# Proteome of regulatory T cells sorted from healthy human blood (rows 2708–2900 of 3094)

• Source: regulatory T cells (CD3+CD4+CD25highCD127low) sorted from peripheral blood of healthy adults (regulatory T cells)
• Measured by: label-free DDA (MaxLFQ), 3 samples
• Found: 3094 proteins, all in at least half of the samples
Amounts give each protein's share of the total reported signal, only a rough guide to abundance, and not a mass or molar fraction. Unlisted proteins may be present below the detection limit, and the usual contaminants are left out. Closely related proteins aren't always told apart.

rank	gene	accession	name	share (ppm)	found_in
2708	BCKDHB	P21953	2-oxoisovalerate dehydrogenase subunit beta, mitochondrial	9.7	3/3
2709	ERCC5	P28715	DNA excision repair protein ERCC-5	9.7	3/3
2710	PRXL2B	Q8TBF2	Prostamide/prostaglandin F synthase	9.7	2/3
2711	SMAD2	Q15796	Mothers against decapentaplegic homolog 2	9.7	2/3
2712	CORO2A	Q92828	Coronin-2A	9.6	3/3
2713	EIF1AD	Q8N9N8	Probable RNA-binding protein EIF1AD	9.6	2/3
2714	PPP2R5E	Q16537	Serine/threonine-protein phosphatase 2A 56 kDa regulatory subunit epsilon isoform	9.6	3/3
2715	HS1BP3	Q53T59	HCLS1-binding protein 3	9.6	3/3
2716	SMC6	Q96SB8	Structural maintenance of chromosomes protein 6	9.6	3/3
2717	MRPL40	Q9NQ50	Large ribosomal subunit protein mL40	9.6	2/3
2718	DNAJC11	Q9NVH1	DnaJ homolog subfamily C member 11	9.6	3/3
2719	GMEB2	Q9UKD1	Glucocorticoid modulatory element-binding protein 2	9.5	3/3
2720	AKNA	Q7Z591	Microtubule organization protein AKNA	9.5	3/3
2721	RPL7L1	Q6DKI1	Ribosomal protein uL30-like	9.5	3/3
2722	NFATC2IP	Q8NCF5	NFATC2-interacting protein	9.5	3/3
2723	AGPS	O00116	Alkyldihydroxyacetonephosphate synthase, peroxisomal	9.5	3/3
2724	SAP30BP	Q9UHR5	SAP30-binding protein	9.5	2/3
2725	COMT	P21964	Catechol O-methyltransferase	9.5	2/3
2726	CNPY3	Q9BT09	Protein canopy homolog 3	9.5	3/3
2727	VPS37B	Q9H9H4	Vacuolar protein sorting-associated protein 37B	9.5	3/3
2728	NBN	O60934	Nibrin	9.5	2/3
2729	CC2D1A	Q6P1N0	Coiled-coil and C2 domain-containing protein 1A	9.5	3/3
2730	HIRIP3	Q9BW71	HIRA-interacting protein 3	9.5	3/3
2731	DMAC2L	Q99766	ATP synthase subunit s, mitochondrial	9.5	3/3
2732	PPID	Q08752	Peptidyl-prolyl cis-trans isomerase D	9.5	3/3
2733	PIP4K2B	P78356	Phosphatidylinositol 5-phosphate 4-kinase type-2 beta	9.4	3/3
2734	TRAPPC1	Q9Y5R8	Trafficking protein particle complex subunit 1	9.4	3/3
2735	MAP2K4	P45985	Dual specificity mitogen-activated protein kinase kinase 4	9.4	2/3
2736	COQ6	Q9Y2Z9	Ubiquinone biosynthesis monooxygenase COQ6, mitochondrial	9.4	3/3
2737	ITSN2	Q9NZM3	Intersectin-2	9.4	3/3
2738	MPHOSPH8	Q99549	M-phase phosphoprotein 8	9.4	3/3
2739	TANGO2	Q6ICL3	Transport and Golgi organization protein 2 homolog	9.4	3/3
2740	SULT1B1	O43704	Sulfotransferase 1B1	9.4	3/3
2741	CBR4	Q8N4T8	3-oxoacyl-[acyl-carrier-protein] reductase	9.3	3/3
2742	ANTXR2	P58335	Anthrax toxin receptor 2	9.3	3/3
2743	UTP15	Q8TED0	U3 small nucleolar RNA-associated protein 15 homolog	9.3	3/3
2744	STX7	O15400	Syntaxin-7	9.3	2/3
2745	RPS4Y1	P22090	Small ribosomal subunit protein eS4, Y isoform 1	9.2	2/3
2746	SMARCA4	P51532	SWI/SNF-related matrix-associated actin-dependent regulator of chromatin subfamily A member 4	9.2	3/3
2747	CC2D1B	Q5T0F9	Coiled-coil and C2 domain-containing protein 1B	9.2	3/3
2748	ZC3H12D	A2A288	Probable ribonuclease ZC3H12D	9.2	3/3
2749	EXOSC5	Q9NQT4	Exosome complex component RRP46	9.2	3/3
2750	ZNF148	Q9UQR1	Zinc finger protein 148	9.2	2/3
2751	NADK2	Q4G0N4	NAD kinase 2, mitochondrial	9.2	3/3
2752	MRPL50	Q8N5N7	Large ribosomal subunit protein mL50	9.1	2/3
2753	CIB1	Q99828	Calcium and integrin-binding protein 1	9.1	2/3
2754	BAG1	Q99933	BAG family molecular chaperone regulator 1	9.1	3/3
2755	CTDP1	Q9Y5B0	RNA polymerase II subunit A C-terminal domain phosphatase	9.1	3/3
2756	GTF2E1	P29083	General transcription factor IIE subunit 1	9.1	3/3
2757	QNG1	Q5T6V5	Queuosine 5'-phosphate N-glycosylase/hydrolase	9.1	3/3
2758	KMT2A	Q03164	Histone-lysine N-methyltransferase 2A	9	3/3
2759	HECA	Q9UBI9	Headcase protein homolog	9	3/3
2760	LY75	O60449	Lymphocyte antigen 75	9	2/3
2761	TMA16	Q96EY4	Translation machinery-associated protein 16	8.9	3/3
2762	PTPN18	Q99952	Tyrosine-protein phosphatase non-receptor type 18	8.9	2/3
2763	PUM1	Q14671	Pumilio homolog 1	8.9	3/3
2764	UBASH3B	Q8TF42	Ubiquitin-associated and SH3 domain-containing protein B	8.8	3/3
2765	EXOC4	Q96A65	Exocyst complex component 4	8.8	3/3
2766	EFL1	Q7Z2Z2	Elongation factor-like GTPase 1	8.8	3/3
2767	MRPS34	P82930	Small ribosomal subunit protein mS34	8.8	2/3
2768	BZW2	Q9Y6E2	eIF5-mimic protein 1	8.8	3/3
2769	NR2C2	P49116	Nuclear receptor subfamily 2 group C member 2	8.8	2/3
2770	TBL3	Q12788	Transducin beta-like protein 3	8.8	2/3
2771	MRPS2	Q9Y399	Small ribosomal subunit protein uS2m	8.7	3/3
2772	AARS2	Q5JTZ9	Alanine--tRNA ligase, mitochondrial	8.7	3/3
2773	XPO5	Q9HAV4	Exportin-5	8.7	3/3
2774	WDR74	Q6RFH5	WD repeat-containing protein 74	8.7	3/3
2775	TBC1D4	O60343	TBC1 domain family member 4	8.7	3/3
2776	LACTB	P83111	Serine beta-lactamase-like protein LACTB, mitochondrial	8.7	3/3
2777	MTX1	Q13505	Metaxin-1	8.7	3/3
2778	NAA25	Q14CX7	N-alpha-acetyltransferase 25, NatB auxiliary subunit	8.7	2/3
2779	AKT1	P31749	RAC-alpha serine/threonine-protein kinase	8.7	2/3
2780	RRP9	O43818	U3 small nucleolar RNA-interacting protein 2	8.7	2/3
2781	ORC3	Q9UBD5	Origin recognition complex subunit 3	8.6	3/3
2782	AATF	Q9NY61	Protein AATF	8.6	3/3
2783	TMEM126A	Q9H061	Transmembrane protein 126A	8.6	3/3
2784	DCTN3	O75935	Dynactin subunit 3	8.6	3/3
2785	RDH13	Q8NBN7	Retinol dehydrogenase 13	8.6	3/3
2786	HLA-DRA/HLA-DQA2	P01903	HLA class II histocompatibility antigen, DR alpha chain	8.6	2/3
2787	LANCL2	Q9NS86	LanC-like protein 2	8.6	3/3
2788	RSF1	Q96T23	Remodeling and spacing factor 1	8.6	2/3
2789	DDX52	Q9Y2R4	Probable ATP-dependent RNA helicase DDX52	8.6	3/3
2790	GCLC	P48506	Glutamate--cysteine ligase catalytic subunit	8.6	2/3
2791	CEP250	Q9BV73	Centrosome-associated protein CEP250	8.5	3/3
2792	CCDC137	Q6PK04	Coiled-coil domain-containing protein 137	8.5	3/3
2793	WDR70	Q9NW82	WD repeat-containing protein 70	8.5	3/3
2794	LPCAT4	Q643R3	Lysophospholipid acyltransferase LPCAT4	8.5	3/3
2795	HMCES	Q96FZ2	Abasic site processing protein HMCES	8.5	3/3
2796	TCF7	P36402	Transcription factor 7	8.4	2/3
2797	CLASP2	O75122	CLIP-associating protein 2	8.4	3/3
2798	DYRK1A	Q13627	Dual specificity tyrosine-phosphorylation-regulated kinase 1A	8.4	3/3
2799	DFFB	O76075	DNA fragmentation factor subunit beta	8.4	3/3
2800	MRPL54	Q6P161	Large ribosomal subunit protein mL54	8.4	2/3
2801	MDP1	Q86V88	Magnesium-dependent phosphatase 1	8.4	3/3
2802	PGAM5	Q96HS1	Serine/threonine-protein phosphatase PGAM5, mitochondrial	8.4	3/3
2803	EIF2B3	Q9NR50	Translation initiation factor eIF2B subunit gamma	8.4	2/3
2804	RRBP1	Q9P2E9	Ribosome-binding protein 1	8.3	3/3
2805	WAPL	Q7Z5K2	Wings apart-like protein homolog	8.3	2/3
2806	TTC4	O95801	Tetratricopeptide repeat protein 4	8.3	3/3
2807	USP19	O94966	Ubiquitin carboxyl-terminal hydrolase 19	8.3	3/3
2808	RCL1	Q9Y2P8	RNA 3'-terminal phosphate cyclase-like protein	8.2	2/3
2809	TOE1	Q96GM8	Target of EGR1 protein 1	8.2	3/3
2810	PREX1	Q8TCU6	Phosphatidylinositol 3,4,5-trisphosphate-dependent Rac exchanger 1 protein	8.2	3/3
2811	SGPL1	O95470	Sphingosine-1-phosphate lyase 1	8.2	3/3
2812	PDCL3	Q9H2J4	Phosducin-like protein 3	8.1	3/3
2813	NFS1	Q9Y697	Cysteine desulfurase	8.1	3/3
2814	VRK3	Q8IV63	Serine/threonine-protein kinase VRK3	8.1	3/3
2815	CYB5A	P00167	Cytochrome b5	8.1	2/3
2816	BTAF1	O14981	TATA-binding protein-associated factor 172	8.1	2/3
2817	THEM6	Q8WUY1	Protein THEM6	8.1	3/3
2818	MORF4L1	Q9UBU8	Mortality factor 4-like protein 1	8.1	3/3
2819	PARP14	Q460N5	Protein mono-ADP-ribosyltransferase PARP14	8	3/3
2820	NIBAN2	Q96TA1	Protein Niban 2	8	2/3
2821	PEA15	Q15121	Astrocytic phosphoprotein PEA-15	8	2/3
2822	ANAPC7	Q9UJX3	Anaphase-promoting complex subunit 7	8	3/3
2823	OXSM	Q9NWU1	3-oxoacyl-[acyl-carrier-protein] synthase, mitochondrial	7.9	3/3
2824	TOMM34	Q15785	Mitochondrial import receptor subunit TOM34	7.9	2/3
2825	PCYT2	Q99447	Ethanolamine-phosphate cytidylyltransferase	7.9	3/3
2826	DENND4A	Q7Z401	C-myc promoter-binding protein	7.9	3/3
2827	ATP6V1F	Q16864	V-type proton ATPase subunit F	7.9	3/3
2828	LAGE3	Q14657	EKC/KEOPS complex subunit LAGE3	7.8	2/3
2829	PLCL1	Q15111	Inactive phospholipase C-like protein 1	7.8	3/3
2830	TNPO2	O14787	Transportin-2	7.8	2/3
2831	EMC1	Q8N766	ER membrane protein complex subunit 1	7.8	3/3
2832	CCDC93	Q567U6	Coiled-coil domain-containing protein 93	7.8	2/3
2833	GCA	P28676	Grancalcin	7.8	2/3
2834	PPP1R12C	Q9BZL4	Protein phosphatase 1 regulatory subunit 12C	7.8	2/3
2835	EEIG1	Q5T9C2	Early estrogen-induced gene 1 protein	7.7	3/3
2836	FCSK	Q8N0W3	L-fucose kinase	7.7	3/3
2837	SLC44A2	Q8IWA5	Choline transporter-like protein 2	7.7	2/3
2838	PTMS	P20962	Parathymosin	7.7	2/3
2839	NUBP1	P53384	Cytosolic Fe-S cluster assembly factor NUBP1	7.7	2/3
2840	ZC3HC1	Q86WB0	Zinc finger C3HC-type protein 1	7.7	3/3
2841	TMEM63A	O94886	Mechanosensitive cation channel TMEM63A	7.7	2/3
2842	DNM3	Q9UQ16	Dynamin-3	7.6	3/3
2843	NDE1	Q9NXR1	Nuclear distribution protein nudE homolog 1	7.6	2/3
2844	NACC1	Q96RE7	Nucleus accumbens-associated protein 1	7.6	3/3
2845	TRABD	Q9H4I3	TraB domain-containing protein	7.6	3/3
2846	NOP16	Q9Y3C1	Nucleolar protein 16	7.6	3/3
2847	IRF2	P14316	Interferon regulatory factor 2	7.6	2/3
2848	LIMD1	Q9UGP4	LIM domain-containing protein 1	7.6	2/3
2849	INTS13	Q9NVM9	Integrator complex subunit 13	7.5	3/3
2850	TUBGCP3	Q96CW5	Gamma-tubulin complex component 3	7.5	3/3
2851	ITPRIP	Q8IWB1	Inositol 1,4,5-trisphosphate receptor-interacting protein	7.5	3/3
2852	ARMC10	Q8N2F6	Armadillo repeat-containing protein 10	7.5	3/3
2853	MEMO1	Q9Y316	Protein MEMO1	7.4	2/3
2854	INTS14	Q96SY0	Integrator complex subunit 14	7.4	3/3
2855	AGPAT1	Q99943	1-acyl-sn-glycerol-3-phosphate acyltransferase alpha	7.4	3/3
2856	NPEPL1	Q8NDH3	Probable aminopeptidase NPEPL1	7.4	3/3
2857	IFI35	P80217	Interferon-induced 35 kDa protein	7.4	3/3
2858	DNAJC2	Q99543	DnaJ homolog subfamily C member 2	7.3	3/3
2859	URI1	O94763	Unconventional prefoldin RPB5 interactor 1	7.3	2/3
2860	SSNA1	O43805	Microtubule nucleation factor SSNA1	7.3	3/3
2861	MRPL24	Q96A35	Large ribosomal subunit protein uL24m	7.3	3/3
2862	SORL1	Q92673	Sortilin-related receptor	7.2	3/3
2863	POLDIP2	Q9Y2S7	Polymerase delta-interacting protein 2	7.2	2/3
2864	MSI2	Q96DH6	RNA-binding protein Musashi homolog 2	7.2	2/3
2865	PRCC	Q92733	Proline-rich protein PRCC	7.1	2/3
2866	RAP1GAP2	Q684P5	Rap1 GTPase-activating protein 2	7.1	2/3
2867	RHOT2	Q8IXI1	Mitochondrial Rho GTPase 2	7.1	2/3
2868	MRPS27	Q92552	Small ribosomal subunit protein mS27	7.1	3/3
2869	GCLM	P48507	Glutamate--cysteine ligase regulatory subunit	7.1	3/3
2870	PCCB	P05166	Propionyl-CoA carboxylase beta chain, mitochondrial	7	3/3
2871	BLOC1S1	P78537	Biogenesis of lysosome-related organelles complex 1 subunit 1	7	2/3
2872	PPP3CC	P48454	Serine/threonine-protein phosphatase 2B catalytic subunit gamma isoform	7	2/3
2873	SFSWAP	Q12872	Splicing factor, suppressor of white-apricot homolog	7	3/3
2874	PCBD2	Q9H0N5	Pterin-4-alpha-carbinolamine dehydratase 2	7	3/3
2875	DNTTIP1	Q9H147	Deoxynucleotidyltransferase terminal-interacting protein 1	7	3/3
2876	PNPLA6	Q8IY17	Patatin-like phospholipase domain-containing protein 6	7	3/3
2877	CEBPZ	Q03701	CCAAT/enhancer-binding protein zeta	6.9	2/3
2878	AGA	P20933	N(4)-(beta-N-acetylglucosaminyl)-L-asparaginase	6.9	2/3
2879	NPTN	Q9Y639	Neuroplastin	6.9	2/3
2880	AKAP8L	Q9ULX6	A-kinase anchor protein 8-like	6.9	3/3
2881	TSPAN14	Q8NG11	Tetraspanin-14	6.9	3/3
2882	TRAF1	Q13077	TNF receptor-associated factor 1	6.9	3/3
2883	C12orf57	Q99622	Protein C10	6.8	2/3
2884	CNST	Q6PJW8	Consortin	6.8	3/3
2885	NUDT16	Q96DE0	U8 snoRNA-decapping enzyme	6.8	2/3
2886	OVCA2	Q8WZ82	Esterase OVCA2	6.8	2/3
2887	ITPR3	Q14573	Inositol 1,4,5-trisphosphate-gated calcium channel ITPR3	6.8	2/3
2888	RBM26	Q5T8P6	RNA-binding protein 26	6.8	2/3
2889	ASPSCR1	Q9BZE9	Tether containing UBX domain for GLUT4	6.8	2/3
2890	AP3S1	Q92572	AP-3 complex subunit sigma-1	6.7	2/3
2891	MINK1/MAP4K4	Q8N4C8	Misshapen-like kinase 1	6.7	3/3
2892	NUP85	Q9BW27	Nuclear pore complex protein Nup85	6.6	3/3
2893	EXOC1	Q9NV70	Exocyst complex component 1	6.6	3/3
2894	TAF4	O00268	Transcription initiation factor TFIID subunit 4	6.6	2/3
2895	CD81	P60033	CD81 antigen	6.6	2/3
2896	ZNF638	Q14966	Zinc finger protein 638	6.6	2/3
2897	NR3C1	P04150	Glucocorticoid receptor	6.6	3/3
2898	RALGAPB	Q86X10	Ral GTPase-activating protein subunit beta	6.6	3/3
2899	DCAKD	Q8WVC6	Dephospho-CoA kinase domain-containing protein	6.6	3/3
2900	SNX17	Q15036	Sorting nexin-17	6.5	2/3